LOC100282096 (Translation initiation factor IF2/IF5 domain-containing protein) in Zea mays

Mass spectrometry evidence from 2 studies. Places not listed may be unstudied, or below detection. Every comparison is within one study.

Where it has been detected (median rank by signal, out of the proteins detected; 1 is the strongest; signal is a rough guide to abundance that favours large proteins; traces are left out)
* root; #1100 of 5200 (1 study)

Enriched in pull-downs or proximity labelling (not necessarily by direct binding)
* streptavidin pull-downs from shoot apices of maize plants treated with biotin vs streptavidin pull-downs from shoot apices of maize non-transgenic plants treated with biotin; FEA3-TurboID pull-down vs non-transgenic pull-down: quantified only in FEA3-Turbo (n=3)
* streptavidin pull-downs from shoot apices of maize plants treated with biotin vs streptavidin pull-downs from shoot apices of maize non-transgenic plants treated with biotin; BAM1D-TurboID pull-down vs non-transgenic pull-down: quantified only in BAM1D-Turbo (n=3)